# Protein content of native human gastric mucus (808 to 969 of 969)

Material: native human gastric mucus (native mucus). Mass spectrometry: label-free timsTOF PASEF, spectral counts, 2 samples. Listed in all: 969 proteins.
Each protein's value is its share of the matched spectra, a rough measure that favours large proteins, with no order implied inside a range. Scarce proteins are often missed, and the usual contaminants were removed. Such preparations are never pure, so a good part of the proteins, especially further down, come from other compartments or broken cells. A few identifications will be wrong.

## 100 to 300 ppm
symbol	protein	usual location
ACSF2	Medium-chain acyl-CoA ligase ACSF2, mitochondrial	mitochondrion
ADAM10	Disintegrin and metalloproteinase domain-containing protein 10	cell membrane and Golgi
ADH1B	All-trans-retinol dehydrogenase [NAD(+)] ADH1B	cytoplasm
AHCYL1	S-adenosylhomocysteine hydrolase-like protein 1	endoplasmic reticulum and cytoplasm
ALAD	Delta-aminolevulinic acid dehydratase	cytoplasm and cytosol
ANG	Angiogenin	secreted and nucleus
ANP32A	Acidic leucine-rich nuclear phosphoprotein 32 family member A	nucleus and cytoplasm
APEX1	DNA repair nuclease/redox regulator APEX1	nucleus and nucleolus
ARL8B	ADP-ribosylation factor-like protein 8B	late endosome membrane and lysosome
ARPC5	Actin-related protein 2/3 complex subunit 5	cytoplasm and cytoskeleton
ASAH1	Acid ceramidase	lysosome and secreted
ATP5MK	ATP synthase F(0) complex subunit k, mitochondrial	mitochondrion
ATP5PD	ATP synthase peripheral stalk subunit d, mitochondrial	mitochondrion
ATP6V1B2	V-type proton ATPase subunit B, brain isoform	apical cell membrane and melanosome
ATP6V1E1	V-type proton ATPase subunit E 1	apical cell membrane and cytoplasmic vesicle
AZU1	Azurocidin	cytoplasmic granule membrane
BCKDHB	2-oxoisovalerate dehydrogenase subunit beta, mitochondrial	mitochondrion
BPNT1	3'(2'),5'-bisphosphate nucleotidase 1	
CAPN8	Calpain-8	cytoplasm and Golgi
CCT5	T-complex protein 1 subunit epsilon	cytoplasm and cytoskeleton
CD151	CD151 antigen	cell membrane
CD59	CD59 glycoprotein	cell membrane and secreted
CES2	Cocaine esterase	endoplasmic reticulum
CLPTM1	Putative lipid scramblase CLPTM1	membrane
CNPY2	Protein canopy homolog 2	endoplasmic reticulum
COL14A1	Collagen alpha-1(XIV) chain	secreted and extracellular space
CORO1A	Coronin-1A	cytoplasm and cytoskeleton
CRP	C-reactive protein	secreted
CSNK2A1	Casein kinase II subunit alpha	nucleus
CTRB2	Chymotrypsinogen B2	secreted and extracellular space
CTSG	Cathepsin G	cell membrane and cytoplasmic granule
CTSH	Pro-cathepsin H	lysosome
CYFIP1	Cytoplasmic FMR1-interacting protein 1	cytoplasm and perinuclear region
CYP51A1	Lanosterol 14-alpha demethylase	endoplasmic reticulum and microsome membrane
DAD1	Dolichyl-diphosphooligosaccharide--protein glycosyltransferase subunit DAD1	endoplasmic reticulum
DBI	Acyl-CoA-binding protein	endoplasmic reticulum and Golgi
DDX5	Probable ATP-dependent RNA helicase DDX5	nucleus and nucleolus
DHCR7	7-dehydrocholesterol reductase	endoplasmic reticulum
DHX15	ATP-dependent RNA helicase DHX15	nucleus and nucleolus
DNAJA2	DnaJ homolog subfamily A member 2	membrane
DNAJC3	DnaJ homolog subfamily C member 3	endoplasmic reticulum
DPYSL2	Dihydropyrimidinase-related protein 2	cytoplasm and cytosol
DSG2	Desmoglein-2	cell membrane and cell junction
EEF1B2	Elongation factor 1-beta	
EIF2S1	Eukaryotic translation initiation factor 2 subunit 1	cytoplasm and stress granule
EIF3L	Eukaryotic translation initiation factor 3 subunit L	cytoplasm
ELANE	Neutrophil elastase	cytoplasmic vesicle and phagosome
EPB41	Protein 4.1	cytoplasm and cytoskeleton
EPB41L1	Band 4.1-like protein 1	cytoplasm and cytoskeleton
ERLIN1	Erlin-1	endoplasmic reticulum
ESD	S-formylglutathione hydrolase	cytoplasm and cytoplasmic vesicle
ETF1	Eukaryotic peptide chain release factor subunit 1	cytoplasm
F2	Prothrombin	secreted and extracellular space
FBL	rRNA 2'-O-methyltransferase fibrillarin	nucleus and nucleolus
FLOT1	Flotillin-1	cell membrane and endosome
G6PD	Glucose-6-phosphate 1-dehydrogenase	cytoplasm and cytosol
GALNT4	Polypeptide N-acetylgalactosaminyltransferase 4	Golgi
GHITM	Growth hormone-inducible transmembrane protein	mitochondrion
GLIPR2	Golgi-associated plant pathogenesis-related protein 1	Golgi
GMPPB	Mannose-1-phosphate guanylyltransferase catalytic subunit beta	cytoplasm
GNAQ	Guanine nucleotide-binding protein G(q) subunit alpha	cell membrane and Golgi
GNAS	Guanine nucleotide-binding protein G(s) subunit alpha isoforms short	cell membrane
GNB1	Guanine nucleotide-binding protein G(I)/G(S)/G(T) subunit beta-1	
H2AC4	Histone H2A type 1-B/E	nucleus and chromosome
HEBP1	Heme-binding protein 1	cytoplasm
HM13	Signal peptide peptidase	endoplasmic reticulum and membrane
HNRNPH2	Heterogeneous nuclear ribonucleoprotein H2	nucleus and nucleoplasm
HPCAL1	Hippocalcin-like protein 1	membrane
IGF2R	Cation-independent mannose-6-phosphate receptor	Golgi and endosome membrane
IGHV5-51	Immunoglobulin heavy variable 5-51	secreted and cell membrane
IGKV2-28	Immunoglobulin kappa variable 2-28	secreted and cell membrane
IGKV3-20	Immunoglobulin kappa variable 3-20	secreted and cell membrane
ITGA6	Integrin alpha-6	cell membrane
ITIH2	Inter-alpha-trypsin inhibitor heavy chain H2	secreted
KPNB1	Importin subunit beta-1	cytoplasm and nucleus
LAMP2	Lysosome-associated membrane glycoprotein 2	lysosome and endosome membrane
LGALS9	Galectin-9	cytoplasm and nucleus
LONP1	Lon protease homolog, mitochondrial	mitochondrion
M6PR	Cation-dependent mannose-6-phosphate receptor	lysosome
MBOAT7	Membrane-bound acylglycerophosphatidylinositol O-acyltransferase MBOAT7	endoplasmic reticulum
MGST1	Microsomal glutathione S-transferase 1	endoplasmic reticulum and mitochondrion
MICU2	Calcium uptake protein 2, mitochondrial	mitochondrion
NCLN	BOS complex subunit NCLN	endoplasmic reticulum
NDUFA11	NADH dehydrogenase [ubiquinone] 1 alpha subcomplex subunit 11	mitochondrion
NDUFA12	NADH dehydrogenase [ubiquinone] 1 alpha subcomplex subunit 12	mitochondrion
NDUFA13	NADH dehydrogenase [ubiquinone] 1 alpha subcomplex subunit 13	mitochondrion and nucleus
NDUFB6	NADH dehydrogenase [ubiquinone] 1 beta subcomplex subunit 6	mitochondrion
NDUFB8	NADH dehydrogenase [ubiquinone] 1 beta subcomplex subunit 8, mitochondrial	mitochondrion
NDUFB9	NADH dehydrogenase [ubiquinone] 1 beta subcomplex subunit 9	mitochondrion
NDUFS6	NADH dehydrogenase [ubiquinone] iron-sulfur protein 6, mitochondrial	mitochondrion
NDUFS8	NADH dehydrogenase [ubiquinone] iron-sulfur protein 8, mitochondrial	mitochondrion
NME1	Nucleoside diphosphate kinase A	cytoplasm and nucleus
NSDHL	Sterol-4-alpha-carboxylate 3-dehydrogenase, decarboxylating	endoplasmic reticulum and lipid droplet
NSF	Vesicle-fusing ATPase	cytoplasm
NUCB2	Nucleobindin-2	Golgi and membrane
NUDC	Nuclear migration protein nudC	cytoplasm and cytoskeleton
OAS1	2'-5'-oligoadenylate synthase 1	cytoplasm and mitochondrion
OAT	Ornithine aminotransferase, mitochondrial	mitochondrion
OSBP	Oxysterol-binding protein 1	cytoplasm and cytosol
P0DOX3	Immunoglobulin delta heavy chain	secreted and cell membrane
PACSIN2	Protein kinase C and casein kinase substrate in neurons protein 2	cytoplasm and cytoskeleton
PAFAH1B1	Platelet-activating factor acetylhydrolase IB subunit beta	cytoplasm and cytoskeleton
PAFAH1B2	Platelet-activating factor acetylhydrolase IB subunit alpha2	cytoplasm
PARP4	Protein mono-ADP-ribosyltransferase PARP4	cytoplasm and nucleus
PCMT1	Protein-L-isoaspartate(D-aspartate) O-methyltransferase	cytoplasm and cytosol
PDIA2	Protein disulfide-isomerase A2	endoplasmic reticulum
PGC	Gastricsin	secreted
PHPT1	14 kDa phosphohistidine phosphatase	cytoplasm
PIP4K2C	Phosphatidylinositol 5-phosphate 4-kinase type-2 gamma	endoplasmic reticulum and cytoplasm
PLTP	Phospholipid transfer protein	secreted and nucleus
PPP2CB	Serine/threonine-protein phosphatase 2A catalytic subunit beta isoform	cytoplasm and nucleus
PREP	Prolyl endopeptidase	cytoplasm
PRKDC	DNA-dependent protein kinase catalytic subunit	nucleus and nucleolus
PSMB2	Proteasome subunit beta type-2	cytoplasm and nucleus
PSMB3	Proteasome subunit beta type-3	cytoplasm and nucleus
PSMB7	Proteasome subunit beta type-7	cytoplasm and nucleus
PSMC3	26S proteasome regulatory subunit 6A	cytoplasm and nucleus
PYCR1	Pyrroline-5-carboxylate reductase 1, mitochondrial	mitochondrion
RDH11	Retinol dehydrogenase 11	endoplasmic reticulum
RETSAT	All-trans-retinol 13,14-reductase	endoplasmic reticulum
RIDA	2-iminobutanoate/2-iminopropanoate deaminase	cytoplasm and nucleus
RPS28	Small ribosomal subunit protein eS28	cytoplasm and cytosol
RPS29	Small ribosomal subunit protein uS14	cytoplasm and cytosol
S100A8	Protein S100-A8	secreted and cytoplasm
SCCPDH	Saccharopine dehydrogenase-like oxidoreductase	
SDCBP	Syntenin-1	cell junction and focal adhesion
SDR16C5	Epidermal retinol dehydrogenase 2	endoplasmic reticulum
SEC13	Protein SEC13 homolog	cytoplasmic vesicle and copii-coated vesicle membrane
SEC24C	Protein transport protein Sec24C	cytoplasmic vesicle and copii-coated vesicle membrane
SEPTIN9	Septin-9	cytoplasm and cytoskeleton
SH3BGRL	Adapter SH3BGRL	cytoplasm and cytosol
SHMT2	Serine hydroxymethyltransferase, mitochondrial	mitochondrion and cytoplasm
SLC25A4	ADP/ATP translocase 1	mitochondrion and membrane
SLC30A7	Zinc transporter 7	Golgi and cytoplasmic vesicle
SLC39A14	Metal cation symporter ZIP14	cell membrane and apical cell membrane
SLC44A2	Choline transporter-like protein 2	cell membrane and mitochondrion
SLC9A1	Sodium/hydrogen exchanger 1	cell membrane and basolateral cell membrane
SMPD3	Sphingomyelin phosphodiesterase 3	Golgi and cell membrane
SNRNP200	U5 small nuclear ribonucleoprotein 200 kDa helicase	nucleus
SNRPD1	Small nuclear ribonucleoprotein Sm D1	cytoplasm and cytosol
SPCS3	Signal peptidase complex subunit 3	endoplasmic reticulum
SRSF2	Serine/arginine-rich splicing factor 2	nucleus and nucleoplasm
SSBP1	Single-stranded DNA-binding protein, mitochondrial	mitochondrion
SSR3	Translocon-associated protein subunit gamma	endoplasmic reticulum
STEAP3	Metalloreductase STEAP3	endosome membrane
STOM	Stomatin	cell membrane and cytoplasm
SYNCRIP	Heterogeneous nuclear ribonucleoprotein Q	cytoplasm and microsome
SYNGR2	Synaptogyrin-2	cytoplasmic vesicle membrane and cytoplasmic vesicle
SYPL1	Synaptophysin-like protein 1	cytoplasmic vesicle membrane and melanosome
TCP1	T-complex protein 1 subunit alpha	cytoplasm and cytosol
TM9SF4	Transmembrane 9 superfamily member 4	membrane and Golgi
TMEM205	Transmembrane protein 205	membrane
TMEM43	Transmembrane protein 43	endoplasmic reticulum and nucleus
TMX2	Thioredoxin-related transmembrane protein 2	endoplasmic reticulum and mitochondrion
TPSB2	Tryptase beta-2	secreted
TUBA1C	Tubulin alpha-1C chain	cytoplasm and cytoskeleton
TXNDC17	Thioredoxin domain-containing protein 17	cytoplasm
UGT1A10	UDP-glucuronosyltransferase 1A10	endoplasmic reticulum
UQCRB	Cytochrome b-c1 complex subunit 7	mitochondrion
VAT1	Synaptic vesicle membrane protein VAT-1 homolog	cytoplasm and mitochondrion
XPNPEP1	Xaa-Pro aminopeptidase 1	cytoplasm and cytosol
ZMPSTE24	CAAX prenyl protease 1 homolog	endoplasmic reticulum and nucleus